TADA3 (Transcriptional adapter 3) in Homo sapiens

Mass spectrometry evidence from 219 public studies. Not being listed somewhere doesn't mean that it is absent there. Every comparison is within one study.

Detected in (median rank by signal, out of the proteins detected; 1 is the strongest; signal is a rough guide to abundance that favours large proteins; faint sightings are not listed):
* PSN1 cells	rank 1000 of 8900 (1 study)
* embryoid bodies	rank 2100 of 7200 (1 study)
* OCI-AML3 cells	rank 1600 of 2900 (1 study)
* LNCaP AI cells	rank 2700 of 6700 (1 study)
* Ishikawa cells	rank 2800 of 6800 (1 study)
* Flp-In T-REx 293 cells	rank 3200 of 8300 (1 study)
* HLE-B3 cells	rank 2500 of 4600 (1 study)
* RC-K8 cells	rank 3300 of 7800 (1 study)
* foreskin fibroblasts	rank 3100 of 7200 (1 study)
* MD55A3 cells	rank 3200 of 7700 (1 study)
* 1321N1 cells	rank 3900 of 11000 (1 study)
* VL-17A cells	rank 3000 of 6100 (1 study)
* KBM-7 cells	rank 3400 of 7500 (1 study)
* K029A cells	rank 3100 of 6300 (1 study)
* THP-1 cells	rank 3100 of 6500 (2 studies, 3000 to 3300)
* GP2d cells	rank 3100 of 6200 (1 study)
* urothelial cells (Homo sapiens with BK polyomavirus)	rank 3400 of 7500 (1 study)
* urothelial cells	rank 3400 of 7500 (1 study)
* renal proximal tubular epithelial cells	rank 3400 of 7500 (1 study)
* renal proximal tubular epithelial cells (Homo sapiens with BK polyomavirus)	rank 3400 of 7500 (1 study)
* MEL202 R625G-DEG cells	rank 3500 of 7900 (1 study)
* BeWo b30 cells	rank 2600 of 4000 (1 study)
* OVCAR-8 cells	rank 3400 of 6600 (1 study)
* CD34+ hematopoietic stem/progenitor cells	rank 3500 of 7000 (1 study)
* SK-MEL-28 cells	rank 4400 of 11000 (1 study)
* MOLT-4 cells	rank 3300 of 6100 (1 study)
* JJN-3 cells	rank 3900 of 8400 (1 study)
* glioblastoma cells	rank 3200 of 5400 (2 studies, 1400 to 4900)
* HEK293T cells	rank 3700 of 7300 (13 studies, middle half 2500 to 4200)
* A375R cells	rank 3300 of 5600 (1 study)
* cholangiocytes	rank 3800 of 7500 (1 study)
* K562 cells	rank 3700 of 7200 (12 studies, middle half 3400 to 4100)
* A549 cells	rank 3900 of 7900 (7 studies, 2500 to 5400)
* MM.1S cells	rank 4000 of 8300 (1 study)
* 293T cells (Homo sapiens with Severe acute respiratory syndrome coronavirus 2)	rank 3900 of 7600 (1 study)
* fibroblasts (Homo sapiens with Human betaherpesvirus 5)	rank 3700 of 6900 (1 study)
* Flp-In 293 cells	rank 3900 of 7700 (1 study)
* embryonic stem cells	rank 4300 of 9200 (2 studies, 3200 to 5400)
* Huh7 cells	rank 4100 of 8200 (5 studies, 3900 to 5500)
* N/TERT-1 keratinocytes	rank 3800 of 6900 (1 study)
* iPSC-derived neuronal cells	rank 4000 of 7600 (1 study)
* mesenchymal stem cells	rank 3800 of 6900 (2 studies, 3000 to 4600)
* Huh7 cells (Homo sapiens with Severe acute respiratory syndrome coronavirus 2)	rank 4000 of 7600 (1 study)
* SH-SY5Y cells	rank 4300 of 8400 (6 studies, 3200 to 5900)
* 293T cells	rank 4000 of 7600 (1 study)
* Jurkat cells	rank 4100 of 7700 (3 studies, 2500 to 4800)
* SUM159PT cells	rank 3700 of 6400 (1 study)
* SNU-423 cells	rank 3800 of 6600 (1 study)
* A549 cells (Homo sapiens with Influenza A virus)	rank 4400 of 8800 (2 studies, 3700 to 5100)
* Hep3B2.1-7 cells	rank 3800 of 6600 (1 study)
* U937 cells	rank 3400 of 5200 (2 studies, 2000 to 4800)
* T2 cells	rank 3300 of 4700 (1 study)
* lymphoma cell lines	rank 4600 of 9100 (1 study)
* iPSC-derived neurons	rank 4100 of 7500 (2 studies, 4000 to 4200)
* KM12L4a cells	rank 3600 of 5600 (1 study)
* NB1 cells	rank 4400 of 8300 (2 studies, 3200 to 5600)
* HCT116 cells	rank 4300 of 7800 (9 studies, middle half 3600 to 4700)
* MDA-MB-468 cells	rank 5000 of 11000 (1 study)
* NALM-6 cells	rank 4400 of 8100 (1 study)
* soleus muscle	rank 3700 of 5800 (1 study)
* induced pluripotent stem cells	rank 4400 of 7900 (6 studies, 2600 to 6000)
* HEK293 cells	rank 4500 of 8200 (13 studies, middle half 4300 to 4900)
* fibroblasts (Homo sapiens with Murine respirovirus)	rank 4300 of 7300 (1 study)
* NCI-H929 cells	rank 4600 of 8500 (1 study)
* RKO cells	rank 4300 of 7300 (3 studies, 2400 to 4800)
* fibroblasts	rank 4200 of 7000 (2 studies, 4100 to 4300)
* TEX cells	rank 4100 of 6800 (1 study)
* hESC-derived organoids	rank 4200 of 7200 (1 study)
* cancer cell lines	rank 4300 of 7300 (1 study)
* Huh7 cells (Homo sapiens with MERS coronavirus)	rank 4200 of 6900 (1 study)
* HAP1 cells	rank 4300 of 7400 (6 studies, 3400 to 5900)
* U2OS cells	rank 4100 of 6700 (5 studies, 3900 to 6400)
* AML cells	rank 4000 of 6000 (1 study)
* peripheral blood leukemia cells	rank 3900 of 5800 (1 study)
* EBC-1 cells	rank 4300 of 7100 (1 study)
* iPSC-derived astrocytes (Homo sapiens with JC polyomavirus)	rank 4500 of 7600 (1 study)
* LM2 cells	rank 4400 of 7100 (1 study)
* Merkel cell carcinoma xenograft tumor (Homo sapiens with Mus musculus)	rank 5400 of 11000 (1 study)
* A-498 cells	rank 4500 of 7400 (1 study)
* KYSE-270 cells	rank 4700 of 8300 (1 study)
* trophectoderm-like cells	rank 4800 of 8600 (1 study)
* MCF-7 cells	rank 4700 of 7900 (8 studies, middle half 3800 to 4800)
* A375 cells	rank 4200 of 6200 (5 studies, 2300 to 4300)
* medulloblastoma	rank 4500 of 7200 (1 study)
* SNU-C5 cells	rank 4700 of 8000 (1 study)
* H460 cells	rank 4300 of 6500 (1 study)
* SW480 cells	rank 4800 of 7900 (5 studies, 4000 to 6200)
* SNU-C5 cells (Homo sapiens with Escherichia coli)	rank 5100 of 9100 (1 study)
* MIA PaCa-2 cells	rank 4500 of 7000 (3 studies, 3300 to 5500)
* ARPE-19 cells	rank 5000 of 8300 (1 study)
* CD4+ T cells	rank 4800 of 7700 (1 study)
* prostate cancer cells	rank 5400 of 9600 (1 study)
* HaCaT cells	rank 4700 of 7500 (2 studies, 4100 to 5300)
* colon cancer cells	rank 4300 of 6100 (1 study)
* leukemic stem/progenitor cells	rank 4800 of 7800 (1 study)
* iPSC-derived microglia	rank 4400 of 6500 (1 study)
* BT-20 cells	rank 4900 of 8100 (1 study)
* SW620 cells	rank 4700 of 7200 (2 studies, 4500 to 4800)
* mobilized peripheral blood CD34+ cells	rank 5000 of 8300 (1 study)
* iPSC-derived cardiomyocytes	rank 5100 of 8600 (2 studies, 4200 to 6000)
* KM12 cells	rank 4500 of 6700 (1 study)
* KM12SM cells	rank 4600 of 6700 (1 study)
* MFM223 and MDA-MB-231 cells	rank 4700 of 6900 (1 study)
* GAMG cells	rank 4700 of 7000 (2 studies, 4600 to 4800)
* HepG2 cells	rank 5000 of 7800 (7 studies, 4200 to 6100)
* colon organoids	rank 4900 of 7500 (1 study)
* iPSC-derived neural cells	rank 5200 of 8300 (1 study)
* SU.86.86 cells	rank 5100 of 7900 (1 study)
* LS180 cells	rank 6100 of 11000 (1 study)
* T-REx-293 cells	rank 5500 of 8900 (1 study)
* SEM cells	rank 5300 of 8100 (1 study)
* PANC-1 cells	rank 5400 of 8500 (2 studies, 5200 to 5700)
* 1BR3-hTERT cells	rank 5100 of 7400 (1 study)
* T-ALL cells	rank 5100 of 7500 (1 study)
* HFFF-TERT fibroblasts (Homo sapiens with human cytomegalovirus)	rank 5100 of 7300 (1 study)
* 22Rv1 cells	rank 5100 of 7300 (1 study)
* HFFF-TERT fibroblasts (Homo sapiens with Human betaherpesvirus 5)	rank 5300 of 7800 (1 study)
* lentoid bodies	rank 5600 of 8700 (1 study)
* iPSC-derived macrophages	rank 5800 of 9100 (1 study)
* HEK293 Flp-In cells	rank 5600 of 8400 (1 study)
* MDA-MB-231 cells	rank 5900 of 9300 (3 studies, 3900 to 5900)
* HT-1080 cells	rank 5600 of 8500 (2 studies, 5200 to 6100)
* SK-MEL-2 cells	rank 5600 of 8000 (1 study)
* DLD-1 cells	rank 6000 of 9300 (2 studies, 5600 to 6400)
* LP-1 cells	rank 5700 of 8100 (1 study)
* LNCaP cells	rank 6000 of 8800 (1 study)

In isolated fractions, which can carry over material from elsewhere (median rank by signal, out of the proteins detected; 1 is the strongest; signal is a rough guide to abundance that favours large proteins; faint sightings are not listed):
* HEK293 cells, chromatin	rank 1300 of 4500 (1 study)

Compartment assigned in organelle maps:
* nucleus	U2OS cells, NCI-H1975 cells, NCI-H2009 cells, NCI-H727 cells, HEK293 cells, iNeurons
* high-density nucleosol, including ribosome	HCC827 cells

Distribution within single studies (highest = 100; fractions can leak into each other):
* MDA-MB-157 cells 100, CAL-51 cells 88, HCC1143 cells 87, MCF7 cells 84, down to HCC1419 cells 54
* HEK293T cells 100, U2OS cells 75, HCT116 cells 67, RPE1 cells 57
* fractions of neural stem cells: nucleus 100, whole 23, cytosol 13

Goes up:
* cultured human cells (FamC set) | Torin plus CK2 inhibitor vs Torin alone | 1.3x (n=4)
* human FreeStyle 293-F (HEK293) suspension cells | AAV5 triple transfection (72 h) vs mock transfection | 2.1x (n=3)
* H9 human embryonic stem cells differentiating into induced neurons by NGN2 induction | day 12 vs day 0 of neuronal differentiation | 1.3x (n=2)
* human induced pluripotent stem cells 201B7 vs human dermal fibroblasts HDF1388 in culture | iPSC 201B7 vs parental dermal fibroblasts | 2.1x (n=3)
* human SEM B-cell acute lymphoblastic leukemia cells carrying an auxin-inducible degron on CTCF | CTCF degradation by IAA (48 h) vs untreated | 1.3x (n=3)
* human U1 promonocytic cells latently infected with HIV-1 | prostratin vs untreated | 1.4x (n=3)

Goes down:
* BRAF-inhibitor-resistant human A375R melanoma cells selected with PLX4032 | CR-1-31-B (10 nM, 36 h) vs DMSO | 1.6x (n=4)
* primary B cells isolated from human peripheral blood and cultured | EBV infection (14 days) vs uninfected | 1.4x (n=3)
* primary B cells isolated from human peripheral blood and cultured | EBV infection (28 days) vs uninfected | 1.5x (n=3)
* human CD4+ T cells infected in vitro with wild-type HIV-1 | tazemetostat vs DMSO, wild-type HIV-1 infection | 1.9x (n=6)
* 10-week cortical organoids differentiated from human induced pluripotent stem cells vs human induced pluripotent stem cells (UCLiOO017-A-1 line) | cortical organoids (IDMA medium) vs undifferentiated iPSCs | quantified only in iPSC (n=3)
* human HCT116 colorectal cancer cells | BRG1 knockout after 8 months vs early time point | 1.3x (n=2)
* human HFFF-TERT telomerase-immortalised foreskin fibroblasts | MVA infection with cytosine arabinoside (18 h) vs mock-infected | 1.5x (n=2)
* human HL-60 acute myeloid leukemia cells | venetoclax-azacitidine resistant subline vs parental | 1.7x (n=4)
* human Huh7.5 hepatoma cells transduced with lentivirus | Zika virus infection vs mock, in empty-vector control cells | 2.6x (n=4)
* proliferative early-passage human IMR90 lung fibroblasts | Inflachromene (5 days) vs untreated | 1.5x (n=3)
* induced hepatocytes differentiated from human iPSCs in culture vs human induced pluripotent stem cells | induced hepatocytes vs iPSCs, both control | quantified only in iPSC control (n=5)
* human iPSC-derived cells carrying doxycycline-inducible NGN2, cultured feeder-free | day 7 of neuronal induction vs undifferentiated iPSCs | 1.9x (n=3)
* human iPSC-derived cells carrying doxycycline-inducible NGN2, cultured feeder-free | day 14 of neuronal induction vs undifferentiated iPSCs | 2x (n=3)
* human iPSC-derived endothelial cells vs human induced pluripotent stem cells | iPSC-derived endothelial cells (day 21) vs undifferentiated iPSCs | quantified only in iPSC (n=3)
* human induced pluripotent stem cells differentiated into keratinocytes in culture | day 17 of differentiation vs day 0 | 1.8x (n=5)
* human KOLF2.1J iPSCs differentiated into neurons in culture | day 7 of neuronal differentiation vs undifferentiated iPSCs | 2x (n=5)
* human KOLF2.1J iPSCs differentiated into neurons in culture | day 10 of neuronal differentiation vs undifferentiated iPSCs | 1.8x (n=5)
* human KOLF2.1J iPSCs differentiated into neurons in culture | day 14 of neuronal differentiation vs undifferentiated iPSCs | 1.7x (n=5)
* human KOLF2.1J iPSCs differentiated into neurons in culture | day 21 of neuronal differentiation vs undifferentiated iPSCs | 3.1x (n=5)
* human KOLF2.1J iPSCs differentiated into neurons in culture | day 28 of neuronal differentiation vs undifferentiated iPSCs | 1.6x (n=5)
* NP-40-soluble proteins of human K562 cells | heat shock (0 h recovery) vs mock shock | 1.3x (n=3)
* human LNCaP cells | compound T (48 h) vs DMSO | 1.5x (n=3)
* human MDA-MB-231 breast cancer cells | palbociclib (7 days) vs DMSO, in serum-containing medium | 1.6x (n=2)
* human MDA-MB-231 breast cancer cells | palbociclib (7 days) vs DMSO, serum-free medium for the last 24 h | 1.5x (n=3)
* human pancreatic ductal adenocarcinoma cells | JWJ-01-306 (3 days) vs DMSO | 2.2x (n=3)
* human ReNcell neural stem cells differentiated into neurons | day 8 vs day 0 of neuronal induction, 2D culture | 1.4x (n=2)
* human ReNcell neural stem cells differentiated into neurons | day 18 vs day 0 of neuronal induction, 2D culture | 1.6x (n=2)
* human ReNcell neural stem cells differentiated into neurons | day 3 vs day 0 of neuronal induction, 3D culture | 1.5x (n=2)
* human ReNcell neural stem cells differentiated into neurons | day 8 vs day 0 of neuronal induction, 3D culture | 1.6x (n=2)
* human ReNcell neural stem cells differentiated into neurons | day 18 vs day 0 of neuronal induction, 3D culture | 2.1x (n=2)
* human RPE1 cells arrested in G1 with palbociclib | palbociclib alone (enlarged) vs palbociclib plus Torin1 for 6 days | 1.4x (n=3)
* human RPE1 cells arrested in G1 with palbociclib | enlarged cells vs contact-inhibited cells, both in palbociclib for 6 days | 1.6x (n=3)
* PMA-differentiated human THP-1 macrophages | MVA infection (12 h) vs mock-infected (12 h) | 1.3x (n=2)

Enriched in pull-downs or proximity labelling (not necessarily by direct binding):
* streptavidin pull-downs of biotinylated proteins from human cells with doxycycline-inducible TurboID fusions | RAF1-TurboID vs GFP-TurboID, both amino acid starved for 30 min | 2.2x (n=3)
* streptavidin pull-downs of biotinylated proteins from human cells with doxycycline-inducible TurboID fusions | RAF1 catalytic domain-TurboID vs GFP-TurboID, both in full medium | 3.8x (n=3)
* streptavidin pull-downs of biotinylated proteins from human cells with doxycycline-inducible TurboID fusions | RAF1 catalytic domain-TurboID vs GFP-TurboID, both serum starved for 20 h | 5.1x (n=3)
* streptavidin pull-downs of biotinylated proteins from human cells with doxycycline-inducible TurboID fusions | RAF1 catalytic domain-TurboID vs GFP-TurboID, both amino acid starved for 30 min | 5.2x (n=3)
* BioID streptavidin pull-downs of BirA*-GR from human Flp-In T-REx 293 cells vs streptavidin pull-downs of BirA* control from human Flp-In T-REx 293 cells | BirA*-GR pull-down vs BirA* alone, both with dexamethasone | 29x (n=2)
* BioID proximity-labeling pull-downs from human Flp-In T-REx 293 cells | BirA-ADAR1 p110 EAA mutant vs BirA-GFP, both poly(I:C) treated | quantified only in p110 EAA poly(I:C) (n=3)
* streptavidin pull-downs from human HCT116 cells | base-edited endogenous p53-BirA* fusion vs uncut T2A-BirA* cells (no guide RNA) | 5.8x (n=3)
* streptavidin pull-downs from human HEK293 cells | tLT330-BirA*Flag pull-down vs BirA*Flag alone | 3.2x (n=3)
* streptavidin pull-downs of biotinylated proteins from human HEK293T cells | N-terminal BirA-PAX3-FOXO1 proximity labelling vs BirA alone | 2.9x (n=4)
* streptavidin pull-downs of biotinylated proteins from human HEK293T cells | C-terminal BirA-PAX3-FOXO1 proximity labelling vs BirA alone | 3x (n=4)
* BioID streptavidin pull-downs from human HEK293T cells | TRMT112-BirA* pull-down vs eGFP-BirA* | 2.5x (n=5)
* anti-FLAG pull-downs from human HEK293T cells expressing dCas9 and a CXCR4-targeting gRNA | MCP-BEL1-VP16x2 pull-down vs unfused MCP pull-down | quantified only in BEL1-VP16x2 (n=4)
* anti-FLAG pull-downs from human HEK293T cells expressing dCas9 and a CXCR4-targeting gRNA | MCP-VP16x2-BEL1 pull-down vs unfused MCP pull-down | quantified only in VP16x2-BEL1 (n=4)
* streptavidin pull-downs from human U2OS Flp-In T-REx cells expressing TurboID fusions, induced with tetracycline for 24 h | TurboID-TAp53β pull-down vs TurboID alone | 3.8x (n=3)
* streptavidin pull-downs from human U2OS Flp-In T-REx cells expressing TurboID fusions, induced with tetracycline for 24 h | TurboID-TAp53γ pull-down vs TurboID alone | 2.4x (n=3)
* streptavidin pull-downs from human U2OS Flp-In T-REx cells expressing TurboID fusions, induced with tetracycline for 24 h | TurboID-Δ133p53α pull-down vs TurboID alone | 2.6x (n=3)
* streptavidin pull-downs from human U2OS Flp-In T-REx cells expressing TurboID fusions, induced with tetracycline for 24 h | TurboID-Δ133p53β pull-down vs TurboID alone | 2.3x (n=3)
* RIME chromatin pull-downs from human VCaP cells | SUMO2/3 pull-down vs IgG control pull-down, vehicle-treated | quantified only in SUMO DMSO vehicle (n=3)

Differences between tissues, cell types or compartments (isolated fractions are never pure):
* Homo sapiens CD4+ T cells | nucleus vs cytosol, resting cells | 7.9x higher (n=3)
* Homo sapiens | HT-29 cells vs iPSCs | 1.4x higher (n=3)
* human neural stem cells | nucleus vs whole cell input | 4.4x higher (n=4)
* human neural stem cells | nucleus vs cytosol | 7.4x higher (n=4)

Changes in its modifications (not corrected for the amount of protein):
* S298 phosphorylation (O75528): human OVCAR5 ovarian cancer cells | cisplatin for 24 h vs untreated, V5 control cells | 1.8x lower (n=4)
* S298 phosphorylation (O75528): human OVCAR5 ovarian cancer cells | cisplatin for 24 h vs untreated, V5-CT45 cells | 1.9x lower (n=4)
* S298 phosphorylation (O75528): human RPE1 epithelial cells | DYRK1B-SFB overexpression (doxycycline, 36 h) vs DYRK1B control line | 1.5x lower (n=2)
* S298 phosphorylation (O75528): human RPE-1 retinal pigment epithelial cells | DYRK1A(WT)-SFB overexpression vs parental | 1.6x lower (n=4)
* S298 phosphorylation (O75528): human RPE-1 retinal pigment epithelial cells | kinase-dead DYRK1A(K188R)-SFB vs wild-type DYRK1A-SFB overexpression | 1.4x higher (n=4)
* S298 phosphorylation (O75528): human SW837 colorectal cancer cells | MRTX1257 (72 h) vs DMSO | 1.3x lower (n=4)
* S338 phosphorylation (O75528): washed blood platelets from healthy adult volunteers | CRP-XL (10 µg/ml, 5 min) vs resting | 1.7x lower (n=5)